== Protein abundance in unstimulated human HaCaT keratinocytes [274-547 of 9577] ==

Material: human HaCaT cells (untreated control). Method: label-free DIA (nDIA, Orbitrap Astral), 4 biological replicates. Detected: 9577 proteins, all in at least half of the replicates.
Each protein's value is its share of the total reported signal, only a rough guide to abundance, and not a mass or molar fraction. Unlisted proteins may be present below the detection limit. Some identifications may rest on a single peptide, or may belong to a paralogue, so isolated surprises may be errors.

- Proteasome subunit beta type-6 (PSMB6) [P28072] [0.059%]
- Small nuclear ribonucleoprotein Sm D3 (SNRPD3) [P62318] [0.059%]
- Large ribosomal subunit protein eL29 (RPL29) [P47914] [0.059%]
- Calnexin (CANX) [P27824] [0.059%]
- Serine/threonine-protein phosphatase PP1-alpha catalytic subunit (PPP1CA) [P62136] [0.058%]
- Proteasome subunit alpha type-5 (PSMA5) [P28066] [0.058%]
- WD repeat-containing protein 1 (WDR1) [O75083] [0.058%]
- Small ribosomal subunit protein eS1 (RPS3A) [P61247] [0.058%]
- Large ribosomal subunit protein eL19 (RPL19) [P84098] [0.058%]
- Argininosuccinate synthase (ASS1) [P00966] [0.057%]
- Interleukin enhancer-binding factor 3 (ILF3) [Q12906] [0.057%]
- Far upstream element-binding protein 2 (KHSRP) [Q92945] [0.057%]
- Glycogen phosphorylase, muscle form (PYGM) [P11217] [0.057%]
- Destrin (DSTN) [P60981] [0.057%]
- Proteasome subunit alpha type-7 (PSMA7) [O14818] [0.057%]
- Na(+)/H(+) exchange regulatory cofactor NHE-RF1 (NHERF1) [O14745] [0.057%]
- T-complex protein 1 subunit delta (CCT4) [P50991] [0.057%]
- Proteasome subunit alpha type-4 (PSMA4) [P25789] [0.057%]
- Myosin light polypeptide 6 (MYL6) [P60660] [0.057%]
- Polypyrimidine tract-binding protein 1 (PTBP1) [P26599] [0.057%]
- Serine/threonine-protein phosphatase 2A 65 kDa regulatory subunit A alpha isoform (PPP2R1A) [P30153] [0.057%]
- High mobility group protein HMG-I/HMG-Y (HMGA1) [P17096] [0.056%]
- Rho GDP-dissociation inhibitor 1 (ARHGDIA) [P52565] [0.056%]
- ADP-ribosylation factor 4 (ARF4) [P18085] [0.056%]
- Neutral alpha-glucosidase AB (GANAB) [Q14697] [0.056%]
- Filamin-C (FLNC) [Q14315] [0.055%]
- 116 kDa U5 small nuclear ribonucleoprotein component (EFTUD2) [Q15029] [0.055%]
- Sodium/potassium-transporting ATPase subunit alpha-1 (ATP1A1) [P05023] [0.055%]
- Small ribosomal subunit protein eS21 (RPS21) [P63220] [0.055%]
- Fatty acid synthase (FASN) [P49327] [0.055%]
- Glucose-6-phosphate isomerase (GPI) [P06744] [0.054%]
- Hsc70-interacting protein (ST13) [P50502] [0.054%]
- Ras-related protein Rap-1b (RAP1B) [P61224] [0.054%]
- Ras-related protein Rab-5A (RAB5A) [P20339] [0.054%]
- Nucleoside diphosphate kinase A (NME1) [P15531] [0.054%]
- Heterogeneous nuclear ribonucleoprotein Q (SYNCRIP) [O60506] [0.054%]
- Proteasome subunit beta type-2 (PSMB2) [P49721] [0.054%]
- Myoferlin (MYOF) [Q9NZM1] [0.054%]
- Adenylyl cyclase-associated protein 1 (CAP1) [Q01518] [0.053%]
- Beta-actin-like protein 2 (ACTBL2) [Q562R1] [0.053%]
- Large ribosomal subunit protein uL14 (RPL23) [P62829] [0.053%]
- Vinculin (VCL) [P18206] [0.053%]
- SERPINE1 mRNA-binding protein 1 (SERBP1) [Q8NC51] [0.053%]
- Calpain-1 catalytic subunit (CAPN1) [P07384] [0.053%]
- Ribonuclease inhibitor (RNH1) [P13489] [0.053%]
- Myosin-14 (MYH14) [Q7Z406] [0.053%]
- Heat shock protein 105 kDa (HSPH1) [Q92598] [0.053%]
- Large ribosomal subunit protein uL3 (RPL3) [P39023] [0.052%]
- Small ribosomal subunit protein uS7 (RPS5) [P46782] [0.052%]
- 14-3-3 protein gamma (YWHAG) [P61981] [0.052%]
- Cytochrome c (CYCS) [P99999] [0.052%]
- MARCKS-related protein (MARCKSL1) [P49006] [0.052%]
- RuvB-like 1 (RUVBL1) [Q9Y265] [0.052%]
- Trifunctional enzyme subunit beta, mitochondrial (HADHB) [P55084] [0.052%]
- Eukaryotic translation initiation factor 1A, Y-chromosomal (EIF1AY) [O14602] [0.052%]
- Ras-related protein Rab-6B (RAB6B) [Q9NRW1] [0.052%]
- Cystatin-B (CSTB) [P04080] [0.052%]
- Thioredoxin-dependent peroxide reductase, mitochondrial (PRDX3) [P30048] [0.051%]
- Sodium/potassium-transporting ATPase subunit alpha-3 (ATP1A3) [P13637] [0.051%]
- Prostaglandin E synthase 3 (PTGES3) [Q15185] [0.051%]
- Cytochrome c oxidase subunit NDUFA4 (NDUFA4) [O00483] [0.051%]
- Proteasome subunit alpha type-3 (PSMA3) [P25788] [0.051%]
- Serpin B5 (SERPINB5) [P36952] [0.05%]
- Phosphatidylethanolamine-binding protein 1 (PEBP1) [P30086] [0.05%]
- Cullin-associated NEDD8-dissociated protein 1 (CAND1) [Q86VP6] [0.05%]
- Ubiquitin-conjugating enzyme E2 variant 1 (UBE2V1) [Q13404] [0.05%]
- Cytochrome c oxidase subunit 5B, mitochondrial (COX5B) [P10606] [0.05%]
- Large ribosomal subunit protein eL38 (RPL38) [P63173] [0.05%]
- Hepatoma-derived growth factor (HDGF) [P51858] [0.05%]
- Galectin-3 (LGALS3) [P17931] [0.05%]
- Peptidyl-prolyl cis-trans isomerase FKBP4 (FKBP4) [Q02790] [0.049%]
- Small ribosomal subunit protein uS17 (RPS11) [P62280] [0.049%]
- Ubiquitin thioesterase OTUB1 (OTUB1) [Q96FW1] [0.049%]
- Small COPII coat GTPase SAR1B (SAR1B) [Q9Y6B6] [0.049%]
- Large ribosomal subunit protein eL24 (RPL24) [P83731] [0.049%]
- Fumarate hydratase, mitochondrial (FH) [P07954] [0.049%]
- Ubiquitin-like modifier-activating enzyme 1 (UBA1) [P22314] [0.048%]
- Heterogeneous nuclear ribonucleoprotein L (HNRNPL) [P14866] [0.048%]
- Histone H2A.Z (H2AZ1/H2AZ2) [P0C0S5] [0.048%]
- Superoxide dismutase [Cu-Zn] (SOD1) [P00441] [0.048%]
- 3-hydroxyacyl-CoA dehydrogenase type-2 (HSD17B10) [Q99714] [0.048%]
- Splicing factor U2AF 65 kDa subunit (U2AF2) [P26368] [0.047%]
- Proteasome subunit alpha type-6 (PSMA6) [P60900] [0.047%]
- Matrin-3 (MATR3) [P43243] [0.047%]
- Acetyl-CoA acetyltransferase, cytosolic (ACAT2) [Q9BWD1] [0.047%]
- High mobility group protein B3 (HMGB3) [O15347] [0.047%]
- Importin subunit beta-1 (KPNB1) [Q14974] [0.047%]
- Cytochrome c oxidase subunit 7A2, mitochondrial (COX7A2) [P14406] [0.047%]
- F-actin-capping protein subunit beta (CAPZB) [P47756] [0.047%]
- NAD(P)H dehydrogenase [quinone] 1 (NQO1) [P15559] [0.047%]
- S-adenosylmethionine synthase isoform type-2 (MAT2A) [P31153] [0.047%]
- Moesin (MSN) [P26038] [0.047%]
- T-complex protein 1 subunit eta (CCT7) [Q99832] [0.047%]
- Caveolae-associated protein 1 (CAVIN1) [Q6NZI2] [0.047%]
- Adenylate kinase isoenzyme 1 (AK1) [P00568] [0.046%]
- RNA-binding motif protein, X chromosome (RBMX) [P38159] [0.046%]
- Isocitrate dehydrogenase [NADP] cytoplasmic (IDH1) [O75874] [0.046%]
- Proteasome subunit beta type-1 (PSMB1) [P20618] [0.046%]
- Annexin A11 (ANXA11) [P50995] [0.046%]
- Aspartate--tRNA ligase, cytoplasmic (DARS1) [P14868] [0.045%]
- ATP synthase peripheral stalk subunit OSCP, mitochondrial (ATP5PO) [P48047] [0.045%]
- Aminopeptidase B (RNPEP) [Q9H4A4] [0.045%]
- Eukaryotic translation initiation factor 6 (EIF6) [P56537] [0.045%]
- Caprin-1 (CAPRIN1) [Q14444] [0.045%]
- ATP-dependent RNA helicase DDX3Y (DDX3Y) [O15523] [0.044%]
- Serpin H1 (SERPINH1) [P50454] [0.044%]
- Thioredoxin-related transmembrane protein 1 (TMX1) [Q9H3N1] [0.044%]
- Macrophage-capping protein (CAPG) [P40121] [0.044%]
- Bifunctional phosphoribosylaminoimidazole carboxylase/phosphoribosylaminoimidazole succinocarboxamide synthetase (PAICS) [P22234] [0.044%]
- Leucine-rich repeat-containing protein 59 (LRRC59) [Q96AG4] [0.044%]
- ATP-dependent RNA helicase DDX3X (DDX3X) [O00571] [0.044%]
- Acyl-CoA-binding protein (DBI) [P07108] [0.044%]
- Coatomer subunit alpha (COPA) [P53621] [0.044%]
- Fructose-bisphosphate aldolase C (ALDOC) [P09972] [0.044%]
- Peptidyl-prolyl cis-trans isomerase FKBP3 (FKBP3) [Q00688] [0.044%]
- ATP synthase F(0) complex subunit f, mitochondrial (ATP5MF) [P56134] [0.044%]
- Ras-related protein Rab-11B (RAB11B) [Q15907] [0.044%]
- Eukaryotic translation initiation factor 3 subunit B (EIF3B) [P55884] [0.044%]
- Dolichyl-diphosphooligosaccharide--protein glycosyltransferase subunit 2 (RPN2) [P04844] [0.043%]
- Puromycin-sensitive aminopeptidase (NPEPPS) [P55786] [0.043%]
- 26S proteasome regulatory subunit 4 (PSMC1) [P62191] [0.043%]
- Peptidyl-prolyl cis-trans isomerase FKBP1A (FKBP1A) [P62942] [0.043%]
- DNA-dependent protein kinase catalytic subunit (PRKDC) [P78527] [0.043%]
- Large ribosomal subunit protein uL11 (RPL12) [P30050] [0.043%]
- Low molecular weight phosphotyrosine protein phosphatase (ACP1) [P24666] [0.043%]
- Ran-specific GTPase-activating protein (RANBP1) [P43487] [0.043%]
- ADP-ribosylation factor 6 (ARF6) [P62330] [0.043%]
- Serine/arginine-rich splicing factor 4 (SRSF4) [Q08170] [0.043%]
- Lactoylglutathione lyase (GLO1) [Q04760] [0.043%]
- Platelet-activating factor acetylhydrolase IB subunit alpha2 (PAFAH1B2) [P68402] [0.043%]
- Flap endonuclease 1 (FEN1) [P39748] [0.043%]
- Coactosin-like protein (COTL1) [Q14019] [0.043%]
- NADH-cytochrome b5 reductase 3 (CYB5R3) [P00387] [0.043%]
- Cytoskeleton-associated protein 4 (CKAP4) [Q07065] [0.043%]
- Jupiter microtubule associated homolog 1 (JPT1) [Q9UK76] [0.042%]
- Biliverdin reductase A (BLVRA) [P53004] [0.042%]
- Glucosidase 2 subunit beta (PRKCSH) [P14314] [0.042%]
- S-formylglutathione hydrolase (ESD) [P10768] [0.042%]
- Endoplasmic reticulum resident protein 29 (ERP29) [P30040] [0.042%]
- Proteasome activator complex subunit 3 (PSME3) [P61289] [0.042%]
- Cytosolic non-specific dipeptidase (CNDP2) [Q96KP4] [0.042%]
- Cysteine-rich protein 2 (CRIP2) [P52943] [0.042%]
- Large ribosomal subunit protein eL28 (RPL28) [P46779] [0.042%]
- Protein transport protein Sec61 subunit beta (SEC61B) [P60468] [0.042%]
- Small ribosomal subunit protein uS8 (RPS15A) [P62244] [0.042%]
- Plectin (PLEC) [Q15149] [0.042%]
- Vacuolar protein sorting-associated protein 26A (VPS26A) [O75436] [0.041%]
- Electron transfer flavoprotein subunit beta (ETFB) [P38117] [0.041%]
- ATP-dependent 6-phosphofructokinase, platelet type (PFKP) [Q01813] [0.041%]
- Kinesin heavy chain isoform 5C (KIF5C) [O60282] [0.041%]
- ATP synthase F(0) complex subunit k, mitochondrial (ATP5MK) [Q96IX5] [0.041%]
- Protein disulfide-isomerase A4 (PDIA4) [P13667] [0.041%]
- Cytochrome c oxidase subunit 5A, mitochondrial (COX5A) [P20674] [0.041%]
- Staphylococcal nuclease domain-containing protein 1 (SND1) [Q7KZF4] [0.041%]
- ATP synthase peripheral stalk subunit b, mitochondrial (ATP5PB) [P24539] [0.041%]
- Electron transfer flavoprotein subunit alpha, mitochondrial (ETFA) [P13804] [0.041%]
- Heat shock 70 kDa protein 4 (HSPA4) [P34932] [0.04%]
- Serine hydroxymethyltransferase, mitochondrial (SHMT2) [P34897] [0.04%]
- Histone H1.0 (H1-0) [P07305] [0.04%]
- Protein S100-A13 (S100A13) [Q99584] [0.04%]
- Heterogeneous nuclear ribonucleoprotein F (HNRNPF) [P52597] [0.04%]
- SAP domain-containing ribonucleoprotein (SARNP) [P82979] [0.04%]
- Small ribosomal subunit protein uS12 (RPS23) [P62266] [0.04%]
- Large ribosomal subunit protein eL33 (RPL35A) [P18077] [0.04%]
- Small ribosomal subunit protein eS27 (RPS27) [P42677] [0.04%]
- Catenin alpha-1 (CTNNA1) [P35221] [0.04%]
- Eukaryotic translation initiation factor 3 subunit J (EIF3J) [O75822] [0.04%]
- Cysteine and glycine-rich protein 1 (CSRP1) [P21291] [0.04%]
- Dolichyl-diphosphooligosaccharide--protein glycosyltransferase subunit DAD1 (DAD1) [P61803] [0.04%]
- Cell division control protein 42 homolog (CDC42) [P60953] [0.04%]
- Proteasome subunit beta type-3 (PSMB3) [P49720] [0.04%]
- Eukaryotic translation initiation factor 3 subunit C (EIF3C) [Q99613] [0.04%]
- Protein DEK (DEK) [P35659] [0.04%]
- Thioredoxin domain-containing protein 5 (TXNDC5) [Q8NBS9] [0.04%]
- Tumor protein D54 (TPD52L2) [O43399] [0.04%]
- Ornithine aminotransferase, mitochondrial (OAT) [P04181] [0.04%]
- DNA topoisomerase I, mitochondrial (TOP1MT) [Q969P6] [0.039%]
- 14-3-3 protein eta (YWHAH) [Q04917] [0.039%]
- Enhancer of rudimentary homolog (ERH) [P84090] [0.039%]
- Guanine nucleotide-binding protein G(i) subunit alpha-1 (GNAI1) [P63096] [0.039%]
- Ubiquitin-conjugating enzyme E2 K (UBE2K) [P61086] [0.039%]
- Annexin A4 (ANXA4) [P09525] [0.039%]
- Myosin regulatory light polypeptide 9 (MYL9) [P24844] [0.039%]
- Isoleucine--tRNA ligase, cytoplasmic (IARS1) [P41252] [0.039%]
- RNA-binding protein Raly (RALY) [Q9UKM9] [0.039%]
- Heterogeneous nuclear ribonucleoprotein A0 (HNRNPA0) [Q13151] [0.039%]
- Proliferating cell nuclear antigen (PCNA) [P12004] [0.038%]
- Guanine nucleotide-binding protein G(I)/G(S)/G(T) subunit beta-2 (GNB2) [P62879] [0.038%]
- Nesprin-1 (SYNE1) [Q8NF91] [0.038%]
- Eukaryotic translation initiation factor 3 subunit A (EIF3A) [Q14152] [0.038%]
- Spliceosome RNA helicase DDX39B (DDX39B) [Q13838] [0.038%]
- Adenine phosphoribosyltransferase (APRT) [P07741] [0.038%]
- RNA-binding protein EWS (EWSR1) [Q01844] [0.038%]
- Inosine-5'-monophosphate dehydrogenase 2 (IMPDH2) [P12268] [0.038%]
- Coronin-1B (CORO1B) [Q9BR76] [0.038%]
- Leucine-rich PPR motif-containing protein, mitochondrial (LRPPRC) [P42704] [0.038%]
- Solute carrier family 2, facilitated glucose transporter member 1 (SLC2A1) [P11166] [0.038%]
- Small ribosomal subunit protein eS28 (RPS28) [P62857] [0.038%]
- Plastin-2 (LCP1) [P13796] [0.038%]
- Protein MAL2 (MAL2) [Q969L2] [0.038%]
- GMP synthase [glutamine-hydrolyzing] (GMPS) [P49915] [0.038%]
- Protein transport protein Sec61 subunit alpha isoform 1 (SEC61A1) [P61619] [0.037%]
- Small COPII coat GTPase SAR1A (SAR1A) [Q9NR31] [0.037%]
- Emerin (EMD) [P50402] [0.037%]
- Ras GTPase-activating protein-binding protein 1 (G3BP1) [Q13283] [0.037%]
- Caveolin-1 (CAV1) [Q03135] [0.037%]
- Junction plakoglobin (JUP) [P14923] [0.037%]
- Glutamate dehydrogenase 1, mitochondrial (GLUD1) [P00367] [0.037%]
- Nuclear autoantigenic sperm protein (NASP) [P49321] [0.037%]
- Thymosin beta-4 (TMSB4X) [P62328] [0.037%]
- Protein arginine N-methyltransferase 1 (PRMT1) [Q99873] [0.037%]
- SH3 domain-binding glutamic acid-rich-like protein 3 (SH3BGRL3) [Q9H299] [0.037%]
- Annexin A8-like protein 1 (ANXA8L1) [Q5VT79] [0.037%]
- Transmembrane emp24 domain-containing protein 9 (TMED9) [Q9BVK6] [0.037%]
- Obg-like ATPase 1 (OLA1) [Q9NTK5] [0.037%]
- Large ribosomal subunit protein eL20 (RPL18A) [Q02543] [0.037%]
- Coatomer subunit beta' (COPB2) [P35606] [0.036%]
- Poly [ADP-ribose] polymerase 1 (PARP1) [P09874] [0.036%]
- Protein mago nashi homolog 2 (MAGOHB) [Q96A72] [0.036%]
- Vacuolar protein sorting-associated protein 35 (VPS35) [Q96QK1] [0.036%]
- Carbonyl reductase [NADPH] 3 (CBR3) [O75828] [0.036%]
- THO complex subunit 4 (ALYREF) [Q86V81] [0.036%]
- Endothelial differentiation-related factor 1 (EDF1) [O60869] [0.036%]
- Src substrate cortactin (CTTN) [Q14247] [0.036%]
- Lamin-B2 (LMNB2) [Q03252] [0.036%]
- ADP-sugar pyrophosphatase (NUDT5) [Q9UKK9] [0.036%]
- Non-POU domain-containing octamer-binding protein (NONO) [Q15233] [0.036%]
- High mobility group protein B2 (HMGB2) [P26583] [0.035%]
- Probable ATP-dependent RNA helicase DDX17 (DDX17) [Q92841] [0.035%]
- Eukaryotic translation initiation factor 2 subunit 1 (EIF2S1) [P05198] [0.035%]
- Septin-7 (SEPTIN7) [Q16181] [0.035%]
- RNA 2'-O-methyltransferase FBLL1 (FBLL1) [A6NHQ2] [0.035%]
- Myosin-10 (MYH10) [P35580] [0.035%]
- Large ribosomal subunit protein uL16 (RPL10) [P27635] [0.035%]
- 26S proteasome regulatory subunit 6A (PSMC3) [P17980] [0.035%]
- Putative heat shock protein HSP 90-beta 2 (HSP90AB2P) [Q58FF8] [0.035%]
- Arginine--tRNA ligase, cytoplasmic (RARS1) [P54136] [0.035%]
- Eukaryotic translation initiation factor 3 subunit G (EIF3G) [O75821] [0.035%]
- Small nuclear ribonucleoprotein Sm D1 (SNRPD1) [P62314] [0.035%]
- ATP synthase F(1) complex subunit gamma, mitochondrial (ATP5F1C) [P36542] [0.035%]
- Importin-7 (IPO7) [O95373] [0.035%]
- UV excision repair protein RAD23 homolog B (RAD23B) [P54727] [0.034%]
- Serpin B6 (SERPINB6) [P35237] [0.034%]
- Ubiquitin carboxyl-terminal hydrolase 5 (USP5) [P45974] [0.034%]
- Eukaryotic translation initiation factor 4 gamma 1 (EIF4G1) [Q04637] [0.034%]
- Eukaryotic translation initiation factor 4B (EIF4B) [P23588] [0.034%]
- Transmembrane emp24 domain-containing protein 10 (TMED10) [P49755] [0.034%]
- Calcium-regulated heat-stable protein 1 (CARHSP1) [Q9Y2V2] [0.034%]
- Large ribosomal subunit protein eL32 (RPL32) [P62910] [0.034%]
- Zyxin (ZYX) [Q15942] [0.034%]
- Actin-related protein 2/3 complex subunit 2 (ARPC2) [O15144] [0.034%]
- Protein RCC2 (RCC2) [Q9P258] [0.034%]
- Tumor-associated calcium signal transducer 2 (TACSTD2) [P09758] [0.034%]
- Importin-5 (IPO5) [O00410] [0.034%]
- Vesicular integral-membrane protein VIP36 (LMAN2) [Q12907] [0.034%]
- T-complex protein 1 subunit epsilon (CCT5) [P48643] [0.034%]
- Small nuclear ribonucleoprotein-associated protein N (SNRPN) [P63162] [0.034%]
- Calpain small subunit 1 (CAPNS1) [P04632] [0.034%]
- Polyadenylate-binding protein 4 (PABPC4) [Q13310] [0.033%]
- Cytochrome b5 type B (CYB5B) [O43169] [0.033%]
- Adipocyte plasma membrane-associated protein (APMAP) [Q9HDC9] [0.033%]
- Splicing factor 3B subunit 3 (SF3B3) [Q15393] [0.033%]
- Bifunctional purine biosynthesis protein ATIC (ATIC) [P31939] [0.033%]
- U1 small nuclear ribonucleoprotein A (SNRPA) [P09012] [0.033%]
- Factor VII-activating protease (HABP2) [Q14520] [0.033%]
- Nucleosome assembly protein 1-like 4 (NAP1L4) [Q99733] [0.033%]
- Jupiter microtubule associated homolog 2 (JPT2) [Q9H910] [0.033%]
- Large ribosomal subunit protein eL39 (RPL39/RPL39P5) [P62891] [0.033%]
- Catenin delta-1 (CTNND1) [O60716] [0.033%]
- Small ribosomal subunit protein eS26 (RPS26) [P62854] [0.033%]
- KH domain-containing, RNA-binding, signal transduction-associated protein 1 (KHDRBS1) [Q07666] [0.033%]
- Endoplasmic reticulum resident protein 44 (ERP44) [Q9BS26] [0.033%]
- ATP synthase F(0) complex subunit g, mitochondrial (ATP5MG) [O75964] [0.033%]
- Keratin, type II cytoskeletal 1 (KRT1) [P04264] [0.033%]